PRS2 – Ribose-phosphate pyrophosphokinase 2, Saccharomyces cerevisiae

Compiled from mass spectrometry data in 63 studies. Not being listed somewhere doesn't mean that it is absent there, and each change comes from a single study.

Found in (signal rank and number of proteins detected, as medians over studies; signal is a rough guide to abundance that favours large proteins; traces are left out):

- cultured cells	rank 1500 of 3400 (60 studies, middle half 1200 to 1700)

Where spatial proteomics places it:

- cytosol	yeast cells

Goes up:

- two-compartment scale-down system with glucose gradients vs single well-mixed chemostat, in glucose-limited chemostat cultures of Saccharomyces cerevisiae CEN.PK113-7D: 2-fold (n=18)
- Zeocin vs untreated, in wild-type cells, in chromatin fraction of alpha-factor G1-arrested Saccharomyces cerevisiae cells: 1.4-fold (n=3)
- FAS2 promoter and 5' UTR swap vs wild type, in baker's yeast cells: 3.7-fold (n=4)